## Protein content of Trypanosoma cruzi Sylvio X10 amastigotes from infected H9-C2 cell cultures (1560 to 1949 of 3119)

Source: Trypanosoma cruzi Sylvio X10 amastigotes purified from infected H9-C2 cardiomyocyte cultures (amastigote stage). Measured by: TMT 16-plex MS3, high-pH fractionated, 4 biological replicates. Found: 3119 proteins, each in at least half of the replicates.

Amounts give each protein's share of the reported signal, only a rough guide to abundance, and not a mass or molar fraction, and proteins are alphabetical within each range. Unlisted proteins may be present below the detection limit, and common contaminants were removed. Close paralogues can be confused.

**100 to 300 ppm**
gene	protein_id	description
C3747_104g663c	A0A2V2VW15	40S ribosomal protein S14
C3747_147g82	A0A2V2W7G6	C3H1-type domain-containing protein
C3747_148g106	A0A2V2WV18	Uncharacterized protein
C3747_148g66	A0A2V2W8T0	Double RNA binding domain protein 3
C3747_33g114	A0A2V2X829	Putative small GTPase
C3747_35g55	A0A2V2X739	Glutathione synthetase
C3747_91g74	A0A2V2UXP2	Putative RNA editing complex protein
C4B63_105g68	A0A2V2URI2	Putative retrotransposon hot spot (RHS) protein
C4B63_127g27	A0A2V2URA9	Cilia- and flagella-associated protein 43
C4B63_148g35	A0A2V2US95	Putative zinc finger protein 2
C4B63_16g11	A0A2V2VNA8	Putative 5'-AMP-activated protein kinase subunit beta
C4B63_16g163	A0A2V2VLN7	Pyridoxal phosphate homeostasis protein
C4B63_17g80	A0A2V2VRL9	TNase-like domain-containing protein
C4B63_18g173	A0A2V2VKA9	Uncharacterized protein
C4B63_233g12	A0A2V2UK32	Putative rRNA processing protein
C4B63_26g126	A0A2V2VDR5	Putative retrotransposon hot spot (RHS) protein
C4B63_30g130	A0A2V2VH99	Mitochondrial RNA binding complex 1 subunit
C4B63_33g143	A0A2V2VA56	Putative SPFH domain / Band 7 family protein
C4B63_40g130	A0A2V2V901	CCDC81 HU domain-containing protein
C4B63_4g269	A0A2V2W0M6	Uncharacterized protein
C4B63_52g32	A0A2V2V1J5	Putative ADP/ATP translocase
C4B63_61g134	A0A2V2UYZ4	Cilia- and flagella-associated protein 206
C4B63_78g28	A0A2V2UY64	RNA-binding protein
ECC02_006348	A0A7J6Y1S0	CobW/HypB/UreG nucleotide-binding domain-containing protein
ECC02_008867	A0A7J6XWE9	Acid phosphatase
MOQ_004464	K2N9Z8	glycerol kinase
Tc00.1047053504163.80	Q4D4R6	BILBO1 N-terminal domain-containing protein
Tc00.1047053506227.110	Q4DSV9	Uncharacterized protein
Tc00.1047053506367.100	Q4DFW5	Uncharacterized protein
Tc00.1047053506457.10	Q4DGA5	Methionine aminopeptidase 2
Tc00.1047053506661.150	Q4DHW9	Nascent polypeptide-associated complex subunit alpha-like UBA domain-containing protein
Tc00.1047053508837.74	Q4DUG2	Small GTP-binding protein Rab18, putative
Tc00.1047053509509.20	Q4CWE6	C-1-tetrahydrofolate synthase, cytoplasmic, putative
Tc00.1047053509627.40	Q4CY99	Uncharacterized protein
Tc00.1047053510291.30	Q4CTM3	Protein phosphatase 2C-like, putative
Tc00.1047053510325.40	Q4CXY2	Acyltransferase, putative
Tc00.1047053510351.120	Q4D8Y8	Nudix hydrolase domain-containing protein
TCDM_00143	V5BCW1	Uncharacterized protein
TCDM_00679	V5BBC2	AB hydrolase-1 domain-containing protein
TCDM_01016	V5BQU2	CTP synthase
TCDM_01526	V5DQT5	Rac serine-threonine kinase
TCDM_01575	V5BP80	ATP synthase regulation protein NCA2
TCDM_02234	V5BS07	Uncharacterized protein
TCDM_03163	V5BPE1	Major vault protein
TCDM_03179	V5B4D8	TATA-binding protein interacting (TIP20) domain-containing protein
TCDM_03752	V5BIC5	Vacuolar transporter chaperone 4
TCDM_04237	V5BRG3	Uncharacterized protein
TCDM_04359	V5B1E9	Uncharacterized protein
TCDM_04666	V5BQ55	Adrenodoxin reductase
TCDM_05391	V5BIX9	Elongation of fatty acids protein
TCDM_05557	V5BDX9	ATP-dependent RNA helicase
TCDM_06112	V5BCS0	ABC transporter
TCDM_06598	V5DCD0	Retrotransposon hot spot (RHS) protein
TCDM_06824	V5DBT5	Carnitine O-palmitoyltransferase II
TCDM_08273	V5BCK1	Nuclear pore protein
TCDM_10216	V5D3X9	EF-hand domain-containing family member C2
TCDM_10531	V5D2X9	p-nitrophenylphosphatase
TCDM_11671	V5B484	Uncharacterized protein
TCDM_14035	V5BKZ1	Thioredoxin domain-containing protein
TCDM_14088	V5BBM0	Uncharacterized protein

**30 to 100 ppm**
symbol	protein_id	protein_name
A6N829	A6N829	Kinetoplast-associated protein Tcp16
C3747_116g74	A0A2V2WI25	Putative 5'-3' exoribonuclease A
C3747_11g335	A0A2V2XEG3	J domain-containing protein
C3747_11g357	A0A2V2XEE5	Uncharacterized protein
C3747_120g594c	A0A2V2WCM1	Uncharacterized protein
C3747_121g64	A0A2V2WH64	Calpain-like cysteine peptidase
C3747_12g423	A0A2V2XEB5	Putative Paraflagellar Rod Proteome Component 9
C3747_139g42	A0A2V2W9P5	Eukaryotic translation initiation factor 3 subunit h
C3747_145g118	A0A2V2W8Q1	Putative fucose kinase
C3747_147g87	A0A2V2W7X0	Conserved oligomeric Golgi complex subunit 8
C3747_158g74	A0A2V2W792	NUP-1 protein
C3747_15g186	A0A2V2XB33	Putative centrin
C3747_161g23	A0A2V2W617	Rhodanese domain-containing protein
C3747_175g45	A0A2V2W5E2	Putative rac serine-threonine kinase
C3747_18g185	A0A2V2XFM6	Uncharacterized protein
C3747_192g33	A0A2V2UPJ0	Biogenesis of lysosome-related organelles complex 1 subunit 3
C3747_193g25	A0A2V2VZT3	Putative ubiquitin hydrolase
C3747_19g162	A0A2V2XAR4	Putative mitochondrial intermediate peptidase
C3747_1g162	A0A2V2XMJ5	Uncharacterized protein
C3747_1g407	A0A2V2XN59	Present in the outer mitochondrial membrane proteome 13
C3747_1g707	A0A2V2XMC8	Putative 60S ribosomal subunit protein L31
C3747_20g38	A0A2V2XDV6	Tetratricopeptide repeat protein 29
C3747_220g69	A0A2V2VT18	Uncharacterized protein
C3747_222g70	A0A2V2VTR0	Cilia- and flagella-associated protein 20
C3747_230g57	A0A2V2VPF9	Spindle pole body component
C3747_23g342	A0A2V2X6J2	ubiquitinyl hydrolase 1
C3747_25g26	A0A2V2X686	Putative G-actin binding protein
C3747_25g32	A0A2V2X5J5	Glycosyl hydrolase
C3747_28g351	A0A2V2XA10	Dynein heavy chain region D6 P-loop domain-containing protein
C3747_29g243	A0A2V2X4J3	Putative Alpha/beta hydrolase family
C3747_336g6	A0A2V2V7G4	Putative monoglyceride lipase
C3747_33g1455c	A0A2V2X1R6	Uncharacterized protein
C3747_33g237	A0A2V2X1Z4	CDC16
C3747_42g157	A0A2V2X136	mitogen-activated protein kinase kinase
C3747_43g82	A0A2V2WY99	DUF2779 domain-containing protein
C3747_44g125	A0A2V2WYM9	Uncharacterized protein
C3747_44g129	A0A2V2WXK9	PUB domain-containing protein
C3747_44g138	A0A2V2WXX9	inositol-polyphosphate 5-phosphatase
C3747_45g73	A0A2V2X361	Putative sec1-like protein
C3747_481g9	A0A2V2UVY7	Putative retrotransposon hot spot (RHS) protein
C3747_4g713	A0A2V2XJ73	Uncharacterized protein
C3747_4g773	A0A2V2XL94	adenine phosphoribosyltransferase
C3747_547g6	A0A2V2UQU8	Uncharacterized protein
C3747_54g217	A0A2V2WZW8	Uncharacterized protein
C3747_65g65	A0A2V2WQV1	Uncharacterized protein
C3747_70g81	A0A2V2WP05	Putative ADP-ribosylation factor-like 2, arl2
C3747_71g117	A0A2V2WPQ0	Putative replication factor C, subunit 3
C3747_71g118	A0A2V2WUQ9	Uncharacterized protein
C3747_73g19	A0A2V2VUV3	Putative RNA editing complex protein MP18
C3747_7g360	A0A2V2USR7	Putative cdc2-related kinase 1
C3747_7g399	A0A2V2XI07	Putative Eukaryotic translation initiation factor 4E type 5
C3747_85g180	A0A2V2WKD8	Putative signal recognition particle
C3747_89g172	A0A2V2WKV4	Importin subunit alpha
C3747_97g183	A0A2V2WI16	Uncharacterized protein
C3747_98g164	A0A2V2WGI9	DNA-directed RNA polymerase subunit beta
C3747_9g218	A0A2V2XGS5	Pumilio-repeat, RNA-binding protein
C3747_9g393	A0A2V2XL84	Uncharacterized protein
C4B63_101g37	A0A2V2UI91	Microtubule-associated protein
C4B63_112g33	A0A2V2UWW0	Putative haloacid dehalogenase hydrolase
C4B63_116g14	A0A2V2UQF4	Uncharacterized protein
C4B63_117g54	A0A2V2UUP5	Dynein axonemal assembly factor 10
C4B63_11g16	A0A2V2VT80	Transmembrane protein
C4B63_11g84	A0A2V2VWJ8	Cilia- and flagella-associated protein 251
C4B63_12g206	A0A2V2VRT4	START domain-containing protein
C4B63_12g219	A0A2V2VVV9	AP complex subunit beta
C4B63_12g251	A0A2V2VSM8	Flagellar-associated PapD-like
C4B63_137g49	A0A2V2VZD3	Uncharacterized protein
C4B63_13g191	A0A2V2VNW6	Uncharacterized protein
C4B63_147g59	A0A2V2UR81	Trafficking protein particle complex subunit
C4B63_14g17	A0A2V2VNG1	Putative small G-protein
C4B63_14g26	A0A2V2VMY0	Small G-protein
C4B63_14g78	A0A2V2VMT6	Putative Mechanosensitive ion channel MscS
C4B63_15g7	A0A2V2VSZ6	Protein kinase domain-containing protein
C4B63_16g272	A0A2V2VPC6	Centrosomal protein of 162 kDa
C4B63_173g8	A0A2V2ULM7	Putative small GTP-binding protein RAB6
C4B63_17g249	A0A2V2VRU2	PPM-type phosphatase domain-containing protein
C4B63_17g45	A0A2V2VKR1	Putative kinesin
C4B63_17g71	A0A2V2UHJ7	ethanolamine-phosphate cytidylyltransferase
C4B63_18g1144c	A0A2V2VQU1	Succinate dehydrogenase cytochrome B subunit
C4B63_18g295	A0A2V2VN42	Uncharacterized protein
C4B63_18g308	A0A2V2VJL5	sphinganine-1-phosphate aldolase
C4B63_18g325	A0A2V2VJW2	Putative endosomal trafficking protein RME-8
C4B63_18g347	A0A2V2VJJ0	B box-type domain-containing protein
C4B63_193g13	A0A2V2UKU3	Nodulin-like domain-containing protein
C4B63_19g271	A0A2V2VII6	Uncharacterized protein
C4B63_201g21	A0A2V2UPP7	Putative retrotransposon hot spot (RHS) protein
C4B63_208g37	A0A2V2UNH6	Putative kinetoplast DNA-associated protein
C4B63_20g220	A0A2V2VHX4	Autophagy-related protein 27
C4B63_20g54	A0A2V2VKW7	Calponin-homology (CH) domain-containing protein
C4B63_212g16	A0A2V2UP74	Uncharacterized protein
C4B63_212g19	A0A2V2UKN4	Putative 40S ribosomal protein S21
C4B63_21g109	A0A2V2VJT2	Uncharacterized protein
C4B63_21g247	A0A2V2VJY0	NUP-1 protein
C4B63_21g249	A0A2V2VHD3	Putative nucleoside phosphatase
C4B63_21g60	A0A2V2VHJ7	Uncharacterized protein
C4B63_21g87	A0A2V2VHL8	ZC3H15/TMA46 family C-terminal domain-containing protein
C4B63_22g68	A0A2V2VIC4	Putative rRNA biogenesis protein
C4B63_22g71	A0A2V2VG79	Hikeshi-like C-terminal domain-containing protein
C4B63_22g95	A0A2V2VGE2	Probable Zinc-ribbon domain-containing protein
C4B63_238g14	A0A2V2UM17	Ubiquitin-like domain-containing protein
C4B63_23g131	A0A2V2VIK0	Protein farnesyltransferase/geranylgeranyltransferase type-1 subunit alpha
C4B63_23g209	A0A2V2VHS4	Uncharacterized protein
C4B63_23g213	A0A2V2VLG5	Nucleoporin
C4B63_23g226	A0A2V2VIS8	Right handed beta helix domain-containing protein
C4B63_23g234	A0A2V2VFE8	Putative inosine-adenosine-guanosine-nucleosidehydrolase
C4B63_23g82	A0A2V2VFE2	Uncharacterized protein
C4B63_25g105	A0A2V2VF05	Putative ATP-dependent helicase
C4B63_26g146	A0A2V2VH58	Putative retrotransposon hot spot (RHS) protein
C4B63_26g190	A0A2V2VDK5	Protein kinase
C4B63_26g227	A0A2V2VD86	Putative actin-like protein
C4B63_26g230	A0A2V2VGC7	Putative cation transporter
C4B63_26g267	A0A2V2VDU5	Sulfhydryl oxidase
C4B63_271g10	A0A2V2UI95	Hook complex protein, conserved
C4B63_27g208	A0A2V2VCZ8	RING-type domain-containing protein
C4B63_28g163	A0A2V2VC47	Uncharacterized protein
C4B63_28g67	A0A2V2VBU2	SET domain-containing protein
C4B63_2g2395c	A0A2V2W2F2	DNA-directed RNA polymerase RBP11-like dimerisation domain-containing protein
C4B63_2g350	A0A2V2W2W6	Putative Lsm12 protein
C4B63_2g38	A0A2V2W107	Uncharacterized protein
C4B63_2g410	A0A2V2W279	Uncharacterized protein
C4B63_2g436	A0A2V2W866	Present in the outer mitochondrial membrane proteome 11
C4B63_2g740	A0A2V2W485	Replication factor A protein 3
C4B63_31g220	A0A2V2VAZ8	Uncharacterized protein
C4B63_326g16	A0A2V2UKU7	Putative dihydrolipoamide dehydrogenase
C4B63_32g21	A0A2V2VDN9	START domain-containing protein
C4B63_32g256	A0A2V2VCF0	Uncharacterized protein
C4B63_32g272	A0A2V2VAH9	RRM domain-containing protein
C4B63_32g50	A0A2V2VCG8	Thioredoxin-like fold domain-containing protein
C4B63_338g16	A0A2V2UKK9	Putative cell cycle sequence binding phosphoprotein (RBP33)
C4B63_37g401	A0A2V2V7W1	Putative retrotransposon hot spot protein (RHS,)
C4B63_37g419	A0A2V2V7Y4	Putative retrotransposon hot spot (RHS) protein
C4B63_391g13	A0A2V2ULC2	Putative Ubiquitin-like modifier-activating enzyme ATG7
C4B63_40g19	A0A2V2V8R1	NIPSNAP domain-containing protein
C4B63_40g33	A0A2V2VA91	Proteasome inhibitor PI31 subunit
C4B63_42g100	A0A2V2V607	Putative calcium-binding protein
C4B63_42g193	A0A2V2VBE4	Putative ama1 protein
C4B63_42g221	A0A2V2V961	Kinesin-like protein
C4B63_42g224	A0A2V2V4Y9	SUN domain-containing protein
C4B63_42g225	A0A2V2V5R0	Uncharacterized protein
C4B63_44g217	A0A2V2V3W9	J domain-containing protein
C4B63_46g51	A0A2V2V453	Transmembrane 9 superfamily member
C4B63_47g59	A0A2V2V2T1	Dynein heavy chain coiled coil stalk domain-containing protein
C4B63_47g87	A0A2V2V9B2	Uncharacterized protein
C4B63_48g23	A0A2V2V351	nicotinate phosphoribosyltransferase
C4B63_4g431	A0A2V2VYS5	Intraflagellar transport protein 52
C4B63_4g433	A0A2V2W1Q9	EF-hand domain-containing protein
C4B63_4g473	A0A2V2VYN0	CYTH domain-containing protein
C4B63_51g98	A0A2V2V495	Guanine nucleotide-binding protein subunit beta-like protein
C4B63_52g35	A0A2V2V210	RNA uridylyltransferase
C4B63_54g172	A0A2V2V4H8	Coatomer subunit zeta
C4B63_55g181	A0A2V2V458	Flagellar Member 3
C4B63_55g246c	A0A2V2V6F0	LSM domain-containing protein
C4B63_59g117	A0A2V2V1V6	EF-hand domain-containing family member C2
C4B63_605g2	A0A2V2UKC1	Putative retrotransposon hot spot (RHS) protein
C4B63_63g10	A0A2V2UYP4	Elks delta-like protein
C4B63_63g88	A0A2V2V0W6	Rib72 protein-like protein
C4B63_69g27	A0A2V2UWG2	Putative 35 kDa cyclophilin
C4B63_69g57c	A0A2V2UXJ1	Thioredoxin
C4B63_6g206	A0A2V2VWH7	Uncharacterized protein
C4B63_6g499	A0A2V2W1U9	Protein kinase domain-containing protein
C4B63_70g59	A0A2V2UWB3	MYH7B protein
C4B63_76g30	A0A2V2UYM4	Putative prefoldin
C4B63_76g66	A0A2V2V1Q6	DUF1663 domain-containing protein
C4B63_78g39	A0A2V2UZI5	Putative RNA-editing complex protein
C4B63_7g282	A0A2V2VUW4	RNA helicase
C4B63_7g376	A0A2V2VXX5	Uncharacterized protein
C4B63_7g428	A0A2P0QJ57	Uncharacterized protein
C4B63_80g30	A0A2V2UV01	FYVE-type domain-containing protein
C4B63_81g98	A0A2V2UXS0	Uncharacterized protein
C4B63_82g79	A0A2V2UXG0	tryptophan--tRNA ligase
C4B63_8g472	A0A2V2VTN5	DNA helicase
C4B63_8g48	A0A2V2VTK6	Putative dynein arm light chain
C4B63_8g490	A0A2V2VV96	RRM domain-containing protein
C4B63_8g54	A0A2V2VWE7	Uncharacterized protein
C4B63_93g77	A0A2V2UTI7	Putative Suppressor of G2 allele of SKP1
C4B63_97g15	A0A2V2UT29	C3H1-type domain-containing protein
ECC02_000357	A0A7J6YKV7	sterol 22-desaturase
ECC02_001539	A0A7J6YFI1	Retrotransposon hot spot protein N-terminal domain-containing protein
ECC02_002501	A0A7J6YCB4	CNNM transmembrane domain-containing protein
ECC02_002717	A0A7J6YBL1	Trichohyalin
ECC02_003939	A0A7J6Y972	Thioredoxin domain-containing protein
ECC02_006148	A0A7J6Y2Q0	Uncharacterized protein
ECC02_007216	A0A7J6Y0Y4	BTB domain-containing protein
ECC02_008035	A0A7J6XWY3	GMP synthase (glutamine-hydrolyzing)
ECC02_011111	A0A7J6XNR5	CCR4-NOT transcription complex subunit 1
MOQ_000118	K2NJR1	Basal body component, putative
MOQ_000453	K2PEC6	SEC7 domain-containing protein
MOQ_000479	K2NIR9	inositol-polyphosphate 5-phosphatase
MOQ_000964	K2PCN1	FYVE-type domain-containing protein
MOQ_002747	K2NWV2	Transmembrane protein
MOQ_004189	K2MA51	Charged multivesicular body protein 2A
MOQ_004387	K2NA63	PRP8 protein
MOQ_004550	K2N0Z6	Vesicle-associated membrane protein, putative
MOQ_004828	K2N946	Protein kinase, putative,serine/threonine protein kinase, putative
MOQ_004963	K2MVT4	proline--tRNA ligase
Tc00.1047053410923.20	Q4CS11	Retrotransposon hot spot (RHS) protein, putative
Tc00.1047053455721.9	Q4CM35	Cytochrome c oxidase subunit 10, putative
Tc00.1047053459199.10	Q4CQ60	Retrotransposon hot spot (RHS) protein, putative
Tc00.1047053503459.10	Q4CMA4	Sperm microtubule inner protein 1 C-terminal domain-containing protein
Tc00.1047053503643.30	Q4CY03	Uncharacterized protein
Tc00.1047053503669.20	Q4CPA6	Uncharacterized protein
Tc00.1047053504017.20	Q4D102	MORN repeat-containing protein
Tc00.1047053504147.160	Q4DZM9	ADP-ribosylation factor-like protein, putative
Tc00.1047053504157.70	Q4DGN2	GRIP domain-containing protein
Tc00.1047053506475.40	Q4DS47	MORN repeat-containing protein
Tc00.1047053506513.110	Q4DPI6	Peptidase T, putative
Tc00.1047053506673.30	Q4D6C9	Uncharacterized protein
Tc00.1047053506755.160	Q4DWK0	AAA ATPase, putative
Tc00.1047053506779.60	Q4DME4	DNA-direcetd RNA polymerase II, subunit 9, putative
Tc00.1047053506839.60	Q4DCU3	Tyrosine specific protein phosphatase, putative
Tc00.1047053506855.140	Q4E1T0	Vesicule-associated membrane protein, putative
Tc00.1047053506925.190	Q4E4M8	Prefoldin subunit 4
Tc00.1047053506933.30	Q4DCB4	Ubiquitin-protein ligase-like
Tc00.1047053506989.20	Q4DWA4	C2H2-type domain-containing protein
Tc00.1047053507049.100	Q4DPX2	Mitochondrial RNA binding protein
Tc00.1047053507053.30	Q4DTK2	UfSP1/2/DUB catalytic domain-containing protein
Tc00.1047053507077.50	Q4CW73	Double-stranded DNA-binding domain containing protein
Tc00.1047053507641.50	Q4DYS2	Mucin-associated surface protein (MASP)
Tc00.1047053507649.10	Q4DHW5	Radial spoke protein RSP9
Tc00.1047053507681.150	Q4DW38	40S ribosomal protein S24
Tc00.1047053507681.60	Q4DW45	PHD finger-like domain-containing protein 5A
Tc00.1047053507843.10	Q4CLZ8	Retrotransposon hot spot (RHS) protein, putative
Tc00.1047053508303.4	Q4DE00	E2 ubiquitin-conjugating enzyme
Tc00.1047053508551.20	Q4CQG0	40S ribosomal protein S12
Tc00.1047053508661.20	Q4CX04	Ubiquitin-ribosomal protein eL40 fusion protein
Tc00.1047053508689.20	Q4CUG4	RRM domain-containing protein
Tc00.1047053508827.100	Q4DK37	Splicing factor 3B subunit 1, putative
Tc00.1047053509051.20	Q4CVL1	Amastin, putative
Tc00.1047053509157.60	Q4DTE0	1-acyl-sn-glycerol-3-phosphate acyltransferase, putative
Tc00.1047053509231.39	Q4D0S1	Zinc finger protein 2
Tc00.1047053509245.10	Q4CM96	Uncharacterized protein
Tc00.1047053509331.74	Q4DQY2	Uncharacterized protein
Tc00.1047053509671.110	Q4DJZ1	Uncharacterized protein
Tc00.1047053509793.10	Q4CY64	Kinetoplast DNA-associated protein, putative
Tc00.1047053509857.10	Q4D2J8	Swiss Army Knife RNA repair protein HAD domain-containing protein
Tc00.1047053510073.50	Q4D9V0	Elongation factor 1-gamma (EF-1-gamma), putative
Tc00.1047053510105.210	Q4DZT3	Mitochondrial ATP-dependent zinc metallopeptidase, putative
Tc00.1047053510247.10	Q4CRN7	R27-2 protein, putative
Tc00.1047053510287.10	Q4CU79	Dynein light chain
Tc00.1047053510381.20	Q4CYV3	ABC transporter, putative
Tc00.1047053510575.20	Q4DLW2	Uncharacterized protein
Tc00.1047053510655.40	Q4DFY6	Uncharacterized protein
Tc00.1047053510717.30	Q4CTE8	oxoglutarate dehydrogenase (succinyl-transferring)
Tc00.1047053511001.60	Q4DZ37	Protein kinase, putative
Tc00.1047053511385.100	Q4DKG7	Uncharacterized protein
Tc00.1047053511507.100	Q4DB08	NFACT RNA-binding domain-containing protein
Tc00.1047053511585.20	Q4E180	RNA ligase (ATP)
Tc00.1047053511725.174	Q4DWH3	Sm protein G
Tc00.1047053511807.50	Q4E1E0	Uncharacterized protein
TCDM_00039	V5DUH5	Uncharacterized protein
TCDM_00155	V5BCW9	ATP-dependent RNA helicase
TCDM_00420	V5BBN7	Protein transport protein Sec13
TCDM_00582	V5C0Y9	GRIP domain-containing protein
TCDM_00730	V5BRW7	Large ribosomal subunit protein uL4m
TCDM_00753	V5BR28	Vps72/YL1 N-terminal domain-containing protein
TCDM_00896	V5BAW3	Enkurin domain-containing protein
TCDM_00949	V5BVE3	Trans-sialidase
TCDM_01047	V5DS69	Enkurin domain-containing protein
TCDM_01142	V5BQE9	Protein kinase
TCDM_01472	V5BYZ6	RING-type domain-containing protein
TCDM_01579	V5BTT3	Uncharacterized protein
TCDM_01736	V5BNU1	NadR/Ttd14 AAA domain-containing protein
TCDM_01746	V5B892	Phosphoacetylglucosamine mutase
TCDM_01765	V5BY70	Uncharacterized protein
TCDM_01809	V5BP17	Choline/carnitine acyltransferase domain-containing protein
TCDM_01851	V5BNF5	Peptidylprolyl isomerase
TCDM_01857	V5BT28	Serine-threonine dehydratase
TCDM_01863	V5DPJ5	Sodium stibogluconate resistance protein
TCDM_02125	V5BX46	MINDY deubiquitinase domain-containing protein
TCDM_02308	V5BLY6	UDP-galactopyranose mutase
TCDM_02425	V5B654	1,2-Dihydroxy-3-keto-5-methylthiopentene dioxygenase
TCDM_02459	V5BLS6	IC97/Casc1 N-terminal domain-containing protein
TCDM_02461	V5DMT5	Ubiquitin carboxyl-terminal hydrolase
TCDM_02529	V5DMH6	Rab-GAP TBC domain-containing protein
TCDM_02626	V5BLL9	Uncharacterized protein
TCDM_02662	V5BVG4	Leucine-rich repeat protein (LRRP)
TCDM_03244	V5BP43	Flagellum-adhesion glycoprotein
TCDM_03456	V5B3J2	Ubiquitin thioesterase OTU
TCDM_03530	V5BTB9	PSP1 C-terminal domain-containing protein
TCDM_03616	V5BNH8	Pyroglutamyl-peptidase I (PGP)
TCDM_03998	V5BMH9	(d)CMP kinase
TCDM_04160	V5DI82	Mitochondrial RNA binding complex 1 subunit
TCDM_04247	V5BHE6	Peroxisomal membrane protein PEX14
TCDM_04320	V5B1R9	DRBM domain-containing protein
TCDM_04343	V5BLF3	Uncharacterized protein
TCDM_04375	V5DHW8	non-specific serine/threonine protein kinase
TCDM_04417	V5BQQ0	SB domain-containing protein
TCDM_04545	V5B0R0	Mitochondrial import receptor subunit
TCDM_04724	V5DGT6	Endonuclease/exonuclease/phosphatase domain-containing protein
TCDM_04832	V5DGC7	Cilia- and flagella-associated protein 300
TCDM_04969	V5BF34	CNH domain-containing protein
TCDM_05134	V5DFP2	UTP-monosaccharide-1-phosphate uridylyltransferase
TCDM_05171	V5BJH0	Inositol-1-monophosphatase
TCDM_05259	V5BJ54	Pumilio/PUF RNA binding protein 2
TCDM_05507	V5BIT6	Uncharacterized protein
TCDM_05593	V5BDR4	DUF4833 domain-containing protein
TCDM_05764	V5DEC0	protein-synthesizing GTPase
TCDM_05802	V5BMI0	Outer dynein arm docking complex protein
TCDM_06051	V5AXL0	Uncharacterized protein
TCDM_06202	V5BH13	Fatty acyl CoA synthetase 2
TCDM_06281	V5BLG2	Uncharacterized protein
TCDM_06695	V5AW92	DUF3456 domain-containing protein
TCDM_06780	V5BKB7	Enriched in surface-labeled proteome protein 15
TCDM_06797	V5AVX1	Uncharacterized protein
TCDM_07200	V5BJM3	Transcription elongation factor-like protein
TCDM_07220	V5BF17	Cytoskeleton associated protein
TCDM_07270	V5BJF0	Leucine-rich repeat protein
TCDM_07607	V5BE97	Nascent polypeptide-associated complex subunit beta
TCDM_07757	V5D9X2	U4/U6 small nuclear ribonuclear protein
TCDM_07811	V5B964	Large ribosomal subunit protein uL29m
TCDM_07866	V5BDP8	Cilia- and flagella-associated protein 157
TCDM_08209	V5BCN5	Uncharacterized protein
TCDM_08327	V5ASJ5	KIF-binding protein
TCDM_08397	V5ASF1	Uncharacterized protein
TCDM_08477	V5D878	LMBR1-like membrane protein
TCDM_08489	V5B7S2	Uncharacterized protein
TCDM_08618	V5B7G1	poly(A)-specific ribonuclease
TCDM_08678	V5D7N3	Uncharacterized protein
TCDM_08781	V5D7E1	Double-strand-break repair protein rad21
TCDM_08806	V5BBH0	Uncharacterized protein
TCDM_09119	V5AQT6	GDP-L-fucose synthase
TCDM_10094	V5BCW4	Nucleoporin NSP1-like C-terminal domain-containing protein
TCDM_10202	V5AN63	TAP42-like protein
TCDM_10292	V5BCH0	fructose-bisphosphatase
TCDM_10294	V5B3D2	Transcription elongation factor SPT6
TCDM_11736	V5AJB0	Uncharacterized protein
TCDM_13796	V5D465	Transcription initiation protein
TCDM_13977	V5BSV4	inorganic diphosphatase
TCDM_13978	V5DP02	Translation machinery associated TMA7
TCDM_14114	V5BTL0	Iron-sulfur cluster assembly protein